== Proteins of the fallopian tube in juvenile female rhesus macaques [1-373 of 6355] ==

Fallopian tubes from young female rhesus macaques were lysed whole and analysed by label-free data-independent acquisition mass spectrometry, as one tissue in a lifespan aging survey. The tube has a ciliated and secretory epithelium over a smooth muscle wall.

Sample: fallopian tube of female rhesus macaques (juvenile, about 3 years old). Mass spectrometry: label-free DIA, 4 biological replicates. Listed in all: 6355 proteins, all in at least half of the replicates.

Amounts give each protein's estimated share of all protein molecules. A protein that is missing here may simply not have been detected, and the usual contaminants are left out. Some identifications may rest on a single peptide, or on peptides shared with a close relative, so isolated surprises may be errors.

Histone H2A (H2AFX): 5.6%; Actin, cytoplasmic 1 (ACTB): 5.5%; A0A1D5RBZ3: 4.6%; Albumin (EGK_15803): 3.8%; A0A1D5R3S0: 3.8%; Collagen alpha-2(I) chain (COL1A2): 2.6%; F6QR30: 2.4%; Hemoglobin subunit epsilon 1 (HBB): 2.1%; Actin, cytoplasmic 1 (ACTA2): 2.1%; H9Z595: 2%; Desmin (DES): 2%; A0A1D5R944: 1.2%; Vimentin (VIM): 1%; Histone H1d (EGK_14544): 1%; A0A1D5QP80: 0.93%.
Actin, cytoplasmic 1 (LOC700393): 0.84%; Glyceraldehyde-3-phosphate dehydrogenase (GAPDH): 0.79%; A0A1D5R0J5: 0.78%, found in 3 of 4; Decorin (DCN): 0.72%; Collagen alpha-1(III) chain (EGK_04613): 0.66%; Globin C1 (GLNC1): 0.65%; Mimecan (OGN): 0.64%; Keratin, type II cytoskeletal 8 (KRT8): 0.6%; Myosin light polypeptide 6 (MYL6): 0.6%; Tropomyosin 3 (TPM3): 0.58%; Myosin-11 (MYH11): 0.56%; Collagen alpha-2(VI) chain (COL6A2): 0.54%; Elongation factor 1-alpha (EEF1A1): 0.5%; Ig-like domain-containing protein (F6RL33): 0.43%; A0A1D5QQZ2: 0.43%.
Filamin A (FLNA): 0.43%; Lumican (LUM): 0.42%; Heat shock protein beta-1 (HSPB1): 0.42%; Glutathione S-transferase (EGK_05927): 0.4%; Heat shock cognate 71 kDa protein (HSPA8): 0.4%; Calponin (CNN1): 0.39%; A0A1D5Q9B4: 0.38%; Transgelin (TAGLN): 0.37%; Collagen alpha-1(VI) chain (EGK_13158): 0.37%; Tropomyosin 1 (TPM1): 0.37%; Tropomyosin 2 (TPM2): 0.36%; Prolargin (PRELP): 0.34%; A0A1D5QYU3: 0.32%; F7B0T9: 0.31%; Collagen alpha-3(VI) chain (COL6A3): 0.3%.
Triosephosphate isomerase (TPI1): 0.28%; Profilin (PFN1): 0.27%; Heat shock protein 90 alpha family class B member 1 (HSP90AB1): 0.27%; Phosphatidylethanolamine-binding protein 1 (PEBP1): 0.25%; Peptidyl-prolyl cis-trans isomerase A (TRIMCyp): 0.25%; F7GMW9: 0.25%; ATP synthase subunit alpha (ATP5F1A): 0.25%; aldehyde dehydrogenase (NAD(+)) (ALDH1A1): 0.25%; A0A1D5QBK7: 0.24%; Pyruvate kinase (PKM2): 0.24%; A0A1D5RJF7: 0.23%; Anti-quaternary epitope monoclonal antibody heavy chain (F1D885): 0.23%; AHNAK nucleoprotein (AHNAK): 0.23%; A0A1D5R3A7: 0.23%; Peroxiredoxin-6 (PRDX6): 0.22%.
ATP synthase subunit beta (ATP5F1B): 0.21%; Heat shock 70 kDa protein 1A/1B (HSPA1B): 0.21%; A0A1D5R9W7: 0.21%; Annexin (ANXA6): 0.2%; A0A1D5QZP3: 0.2%; A0A1D5QAJ7: 0.19%; aldehyde dehydrogenase (NAD(+)) (ALDH2): 0.19%; Heterogeneous nuclear ribonucleoproteins A2/B1 (EGK_13841): 0.19%; phosphopyruvate hydratase (EGK_00189): 0.19%; Glutathione S-transferase (EGK_01058): 0.19%; Heterogeneous nuclear ribonucleoprotein K (HNRNPK): 0.19%; Annexin (ANXA5): 0.18%; A0A1D5QHH6: 0.18%; Arylacetamide deacetylase (AADAC): 0.18%; Peroxiredoxin-1 (PRDX1): 0.17%.
Peroxiredoxin-2 (PRDX2): 0.16%; Histone H2A (H2AC21): 0.16%; Superoxide dismutase [Cu-Zn] (SOD1): 0.16%; Myosin light chain kinase, smooth muscle (MYLK): 0.16%; A0A1D5Q4D3: 0.16%; Vinculin (VCL): 0.16%; Protein disulfide-isomerase (PDIA3): 0.16%; Adenosylhomocysteinase (AHCY): 0.16%; F7AP85: 0.15%; Serotransferrin (EGK_12095): 0.15%; Protein S100 (S100A6): 0.15%; Alpha-1-antitrypsin (SERPINA1): 0.15%; Malate dehydrogenase (MDH2): 0.15%; Keratin, type I cytoskeletal 19 (KRT19): 0.14%; Collagen alpha-1(XIV) chain (COL14A1): 0.14%.
Anti-quaternary epitope monoclonal antibody light chain (F1D890): 0.14%; A0A1D5RC92: 0.13%; Beta-enolase (ENO3): 0.12%; Caldesmon (EGK_14156): 0.12%; Myosin light chain 12B (MYL12A): 0.12%; F7EZT6: 0.12%; Collagen type IV alpha 2 chain (COL4A2): 0.12%; Ubiquitin-ribosomal protein eS31 fusion protein (RPS27A): 0.12%; Histone H2B (H2BC10): 0.11%; Nucleoside diphosphate kinase (NME2): 0.11%; Heterogeneous nuclear ribonucleoprotein U (HNRNPU): 0.11%; Oviduct-specific glycoprotein (O19118): 0.11%; A0A1D5QN55: 0.11%; Thioredoxin (TXN): 0.11%; H9H2N4: 0.11%.
Phosphoglucomutase 5 (PGM5): 0.1%; Gelsolin (GSN): 0.1%; Heat shock protein 75 kDa, mitochondrial (TRAP1): 0.1%; Annexin (ANXA1): 0.1%; Keratin 18 (KRT18): 0.1%; MacroH2A.1 histone (MACROH2A1): 0.1%; Basement membrane-specific heparan sulfate proteoglycan core protein (EGK_00344): 0.098%; Ig-like domain-containing protein (F6QQP0): 0.098%; Apolipoprotein A-I (APOA1): 0.097%; Solute carrier family 25 member 43 (SLC25A43): 0.097%; G protein subunit beta 2 (GNB2): 0.096%; Malate dehydrogenase (MDH1): 0.093%; A0A1D5Q732: 0.093%; Glutathione S-transferase (GSTM1): 0.091%; Actin-depolymerizing factor (EGK_02692): 0.091%.
A0A1D5Q5I8: 0.09%; trypsin (try16): 0.09%, found in 3 of 4; Lamin-B2 (LMNB2): 0.089%; Lamin B1 (LMNB1): 0.089%; Radixin (RDX): 0.089%; Tubulin beta chain (TUBB2B): 0.086%; Myosin light chain kinase 2, skeletal/cardiac muscle (MYLK2): 0.086%; A0A1D5Q361: 0.086%; 14-3-3 protein epsilon (YWHAE): 0.086%; Trafficking protein particle complex subunit 11 (TRAPPC11): 0.084%; A0A1D5RCB3: 0.084%; Histone H2A (H2AZ1): 0.084%; Nesprin-3 (SYNE3): 0.083%; Heteroous nuclear ribonucleoprotein H1 (HNRNPH1): 0.083%; F6Y4T3: 0.082%.
EH domain containing 2 (EHD2): 0.081%; 14-3-3 protein sigma (SFN): 0.081%; F6SAK8: 0.08%; Clusterin (CLU): 0.078%; Nucleolin (NCL): 0.077%; A0A1D5RD06: 0.077%; Rho GTPase activating protein 31 (ARHGAP31): 0.077%; T-complex protein 1 subunit gamma (CCT3): 0.076%; Nidogen-1 (NID1): 0.076%; EMILIN-1 (EMILIN1): 0.075%; F7H4H9: 0.075%; EF-hand domain-containing protein (LOC697761): 0.075%; L-lactate dehydrogenase (LDHB): 0.073%; Phosphoglycerate kinase (PGK1): 0.072%; Calcyphosin (CAPS): 0.071%.
F6SYJ3: 0.071%; Transaldolase (TALDO1): 0.071%; Sarcolemmal membrane-associated protein (SLMAP): 0.071%; Talin 1 (TLN1): 0.07%; L-lactate dehydrogenase (LDHA): 0.07%; Methanethiol oxidase (SELENBP1): 0.07%; HLA class II histocompatibility antigen, DP beta 1 chain (Mamu-DPB): 0.069%; H1.5 linker histone, cluster member (H1-5): 0.069%; Bromodomain and WD repeat-containing protein 1 (BRWD1): 0.069%; Ig-like domain-containing protein (F7DKI0): 0.068%; 60 kDa heat shock protein, mitochondrial (HSPD1): 0.068%; Collagen type IV alpha 5 chain (COL4A5): 0.068%; Collagen type IV alpha 3 chain (COL4A3): 0.067%; Caveolin-1 (CAV1): 0.067%; Thymosin beta-4 (EGK_21311): 0.066%.
Polymerase I and transcript release factor (PTRF): 0.065%; Parathymosin (PTMS): 0.064%, found in 3 of 4; GTP-binding nuclear protein Ran (RAN): 0.064%; Elongation factor 2 (EEF2): 0.063%; Poly(rC)-binding protein 1 (PCBP1): 0.062%; Superoxide dismutase [Cu-Zn] (SOD3): 0.062%; aldose reductase (AKR1B1): 0.062%; ETS domain-containing protein Elk-1 (LOC114672301): 0.061%; Cytochrome c oxidase subunit 2 (MT-CO2): 0.061%; Cysteine-rich protein 1 (CRIP1): 0.061%; Dermatopontin (DPT): 0.061%; Laminin subunit gamma-1 (EGK_01867): 0.061%; Peroxiredoxin-5 (PRDX5): 0.06%; Transketolase (TKT): 0.06%; Phosphoglycerate mutase (PGAM1): 0.06%.
Cofilin 1 (CFL1): 0.059%; EF-hand calcium-binding domain-containing protein 11 (CALM3): 0.059%; Prosaposin (EGK_19750): 0.059%; WD repeat-containing protein 1 (WDR1): 0.057%; Peptidyl-prolyl cis-trans isomerase (PPIB): 0.057%; Cystatin-B (CSTB): 0.057%; A0A1D5QW59: 0.056%; AT-rich interactive domain-containing protein 4A (ARID4A): 0.055%; Amine oxidase (EGK_08760): 0.055%; Very-long-chain (3R)-3-hydroxyacyl-CoA dehydratase (HACD2): 0.054%, found in 3 of 4; Neuroblast differentiation-associated protein AHNAK (EGK_06115): 0.054%; Heat shock 90kDa protein 1, alpha (HSPCA): 0.054%; CALRETICULIN=RUBELLA virus RNA binding protein (Q9TS71): 0.052%; Calreticulin (CALR): 0.051%; Transitional endoplasmic reticulum ATPase (EGK_07584): 0.05%.
Interferon-induced guanylate-binding protein 1 (GBP1): 0.05%; small monomeric GTPase (RAB33B): 0.05%; A0A1D5QW32: 0.05%; Aldo-keto reductase family 1 member B10 (AKR1B10): 0.05%; LIM zinc-binding domain-containing protein (EGK_12206): 0.05%; A0A1D5QD87: 0.05%; Basement membrane-specific heparan sulfate proteoglycan core protein (HSPG2): 0.049%; H9ERY2: 0.049%; A0A1D5Q8Y9: 0.049%; Poly(rC) binding protein 2 (PCBP2): 0.049%; A0A1D5QDB6: 0.048%; PDZ and LIM domain protein 7 (PDLIM7): 0.048%; A0A1D5QNL2: 0.048%; Ig-like domain-containing protein (F7D7L3): 0.046%; Amine oxidase (MAOB): 0.046%.
Small ribosomal subunit protein uS2 (LOC106996346): 0.046%; A0A1D5QEU0: 0.046%; Myosin-9 (MYH9): 0.046%; Heterogeneous nuclear ribonucleoprotein D0 (HNRNPD): 0.046%; A0A1D5QBC7: 0.046%; Heat shock protein beta-6 (HSPB6): 0.046%; Myosin light chain 9 (MYL9): 0.046%; Non-selective voltage-gated ion channel VDAC2 (VDAC2): 0.046%; Large ribosomal subunit protein uL11 (RPL12): 0.045%; Heat shock-related 70 kDa protein 2 (HSPA2): 0.045%; A0A1D5QBY1: 0.045%; Glutathione S-transferase (GSTA3): 0.045%; Electron transfer flavoprotein subunit beta (ETFB): 0.045%; E2 ubiquitin-conjugating enzyme (UBE2N): 0.045%; RNA helicase (EGK_14701): 0.045%.
Serine/arginine-rich splicing factor 1 (SRSF1): 0.044%; F7BS81: 0.044%; Dynein light chain (DYNLL1): 0.043%; 1,5-anhydro-D-fructose reductase (AKR1E2): 0.043%; ATP synthase peripheral stalk subunit OSCP, mitochondrial (DONSON): 0.043%; Zyxin (ZYX): 0.042%; F7G304: 0.042%; Integrin beta (ITGB1): 0.042%; F6TVL9: 0.042%; Katanin p60 ATPase-containing subunit A-like 2 (KATNAL2): 0.042%; Protein S100-A10 (S100A10): 0.042%; Uncharacterized protein (F7HS59): 0.042%; 10-formyltetrahydrofolate dehydrogenase (ALDH1L1): 0.041%; Cytoplasmic dynein 1 heavy chain 1 (DYNC1H1): 0.041%; Moesin (MSN): 0.041%.
small monomeric GTPase (RAP1B): 0.041%; Heterogeneous nuclear ribonucleoprotein M (HNRNPM): 0.04%; A0A1D5R7T7: 0.04%; small monomeric GTPase (RAB1B): 0.04%; A0A1D5QPJ7: 0.04%; Glucose-6-phosphate isomerase (GPI): 0.04%; Centromere protein V like 3 (CENPVL3): 0.04%; ATP synthase F(1) complex subunit delta, mitochondrial (STK11): 0.04%; Elongation factor Tu (TUFM): 0.038%; A0A1D5R289: 0.038%; Lactoylglutathione lyase (GLO1): 0.037%; Protein-glutamine gamma-glutamyltransferase 2 (TGM2): 0.037%; Filamin C (FLNC): 0.037%; F7AG60: 0.037%; small monomeric GTPase (RAB6A): 0.037%.
Thioredoxin-dependent peroxide reductase, mitochondrial (PRDX3): 0.037%; Caveolae associated protein 2 (CAVIN2): 0.037%; RNA helicase (DDX17): 0.037%; A0A1D5QQ23: 0.037%; A0A1D5Q5N4: 0.037%; Fibulin-1 (FBLN1): 0.037%; A0A1D5QYM6: 0.037%; Small ribosomal subunit protein uS3 (RPS3): 0.037%; A0A1D5R456: 0.037%; Hydroxyacyl-coenzyme A dehydrogenase, mitochondrial (HADH): 0.037%; 14-3-3 protein gamma (YWHAG): 0.037%; Splicing factor proline and glutamine rich (SFPQ): 0.037%; S-(hydroxymethyl)glutathione dehydrogenase (ADH5): 0.036%; small monomeric GTPase (RAC1): 0.036%; I2CYD2: 0.036%.
F6W4Z5: 0.036%; Small ribosomal subunit protein uS13 (EGK_14778): 0.035%; F6WYP5: 0.035%; Adenylyl cyclase-associated protein (EGK_14499): 0.035%; 60S ribosomal protein L29 (RPL29): 0.035%; F7BSH9: 0.035%; LIM and SH3 domain protein 1 (LASP1): 0.035%; Guanine nucleotide-binding protein G(i) subunit alpha-2 (GNAI2): 0.035%; A0A1D5QW22: 0.035%; Sorcin (SRI): 0.035%; F7HCD8: 0.035%; Ig-like domain-containing protein (H9H2V9): 0.035%; Solute carrier family 25 member 3 (SLC25A3): 0.035%; PC4 and SFRS1-interacting protein (PSIP1): 0.035%; F7HUG3: 0.035%.
F7F0H8: 0.034%; Heterogeneous nuclear ribonucleoprotein A1 isoform b (HNRNPA1): 0.034%; Heterochromatin protein 1-binding protein 3 (HP1BP3): 0.034%; B-cell CLL/lymphoma 9 protein (BCL9): 0.034%; Small nuclear ribonucleoprotein Sm D2 (SNRPD2): 0.034%; Superoxide dismutase [Mn], mitochondrial (SOD2): 0.033%; Large ribosomal subunit protein uL5 (ELOA): 0.033%; Clathrin heavy chain (CLTC): 0.033%; A0A1D5Q6M3: 0.033%; A0A1D5QRL3: 0.033%; I2CUW4: 0.033%; CD59 glycoprotein (C14H11orf91): 0.033%; T-complex protein 1 subunit theta (CCT8): 0.033%; Protein disulfide-isomerase (EGK_14307): 0.033%; 40S ribosomal protein S12 (LOC706087): 0.033%.
Dolichyl-diphosphooligosaccharide--protein glycosyltransferase subunit 1 (RPN1): 0.033%; Autophagy related 2B (ATG2B): 0.033%; Heteroous nuclear ribonucleoprotein L (HNRNPL): 0.032%; ADP-ribosylation factor (ARF1): 0.032%; Adenomatous polyposis coli protein (APC): 0.032%; Transforming growth factor-beta-induced protein ig-h3 (TGFBI): 0.032%; Heterogeneous nuclear ribonucleoprotein H3 isoform a (HNRNPH3): 0.032%; Ig-like domain-containing protein (F7GMK4): 0.032%; Ribonuclease inhibitor (LOC720791): 0.032%; Tubulin alpha chain (TUBA1B): 0.031%; Core histone macro-H2A (MACROH2A2): 0.031%; Endoplasmic reticulum chaperone BIP (HSPA5): 0.031%; Actinin alpha 4 (ACTN4): 0.031%; Aldose 1-epimerase (GALM): 0.031%; F6XFK1: 0.031%.
Acidic leucine-rich nuclear phosphoprotein 32 family member (ANP32A): 0.031%; Palladin (PALLD): 0.031%; A0A1D5QZ72: 0.031%; Fibulin-5 (FBLN5): 0.031%; F6ZCC4: 0.031%; Calpain-1 catalytic subunit (CAPN1): 0.031%; A0A1D5Q067: 0.031%; Adenylyl cyclase-associated protein (EGK_00610): 0.031%; A0A1D5QP35: 0.03%; Sodium/potassium-transporting ATPase subunit alpha (ATP1A2): 0.03%; Laminin subunit beta-2 (LAMB2): 0.03%; A0A1D5QJG8: 0.03%; Nuclear autoantigenic sperm protein (NASP): 0.03%; Large ribosomal subunit protein P2 (RPLP2): 0.03%; F6TSQ5: 0.029%.
ADP/ATP translocase (SLC25A6): 0.029%; Elongation factor 1-alpha (EEF1A2): 0.029%; Mas-related G-protein coupled receptor member F (MRGPRF): 0.029%; F7HTW4: 0.029%; Non-POU domain-containing octamer-binding protein (NONO): 0.029%; Aconitate hydratase, mitochondrial (ACO2): 0.029%; Phosphoglycerate mutase (EGK_19944): 0.029%; Nuclear receptor coactivator 5 (NCOA5): 0.029%; Protein disulfide-isomerase (P4HB): 0.029%; Small ribosomal subunit protein eS28 (RPS28): 0.029%; Barrier-to-autointegration factor (BANF1): 0.029%; Reticulon (RTN4): 0.028%; Complement C3 (C3): 0.028%; A0A1D5R2J4: 0.028%; Ras-related protein Rab-35 (RAB35): 0.028%.
F7B4B7: 0.028%; phosphopyruvate hydratase (ENO1): 0.028%; A0A1D5QR26: 0.028%; A0A1D5QWZ3: 0.028%; Sorbin and SH3 domain containing 1 (EGK_19921): 0.028%; A0A1D5REY6: 0.028%; Far upstream element-binding protein 2 (KHSRP): 0.028%; S-formylglutathione hydrolase (ESD): 0.028%; Ral transcription factor IIIC subunit 4 (GTF3C4): 0.028%; Glutathione S-transferase (GSTM2): 0.028%; Thymopoietin (TMPO): 0.028%; A0A1D5Q0B2: 0.027%; Chloride intracellular channel protein (CLIC1): 0.027%; Protein C20orf29 (AP5S1): 0.027%; Small ribosomal subunit protein uS9 (RPS16): 0.027%.
Apolipoprotein A-II (APOA2): 0.027%; RNA-binding protein FUS (TRIM72): 0.027%; A0A1D5QS47: 0.027%; A0A1D5Q0T7: 0.027%; Talin 2 (TLN2): 0.027%; Histidine-rich glycoprotein (EGK_11809): 0.027%; DDAH family member 2, ADMA-independent (DDAH2): 0.027%; Spectrin beta chain (SPTBN1): 0.027%; Nucleophosmin (NPM1): 0.027%; A0A1D5Q901: 0.026%; A0A1D5QX99: 0.026%; Actin-related protein 2/3 complex subunit 4 (ARPC4): 0.026%; X-ray repair cross-complementing protein 6 (XRCC6): 0.026%.

Histones, smooth muscle proteins (desmin, myosin-11, calponin, transgelin), collagens and small proteoglycans make up much of the top, with keratin 8 marking the epithelium.